**CBSCBSPB1, CBS domain-containing protein CBSCBSPB1 in Arabidopsis thaliana [Q9FMV3]**

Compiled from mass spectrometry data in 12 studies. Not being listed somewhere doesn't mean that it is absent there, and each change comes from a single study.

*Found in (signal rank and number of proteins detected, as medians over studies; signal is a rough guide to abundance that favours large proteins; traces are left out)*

shoot | no. 2900 of 6100 (2 studies, 2100 to 3600)
root | no. 3100 of 6600 (5 studies, 1900 to 3800)
seedling | no. 3400 of 5800 (2 studies, 2800 to 4000)
cell suspension culture | no. 3400 of 4800 (1 study)
whole plant | no. 4600 of 8500 (2 studies, 2500 to 6800)
seed | no. 5300 of 7800 (1 study)

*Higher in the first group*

Arabidopsis thaliana Col-0 plants; nitrogen starvation vs control with nitrogen: 1.6× (n=4)
Arabidopsis thaliana plants; nitrogen starvation vs control with nitrogen, in atg5 knockout: 1.8× (n=4)
Arabidopsis thaliana plants; nitrogen starvation vs control with nitrogen, in atg8 nine-gene mutant: 1.9× (n=4)

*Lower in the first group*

whole seedlings of Arabidopsis thaliana Col-0 grown 3 days in the dark; 72 h white light vs 0 h (etiolated): 2.6× (n=3)
Arabidopsis thaliana plants; carbon starvation vs control with carbon, in atg7 knockout: 3.2× (n=4)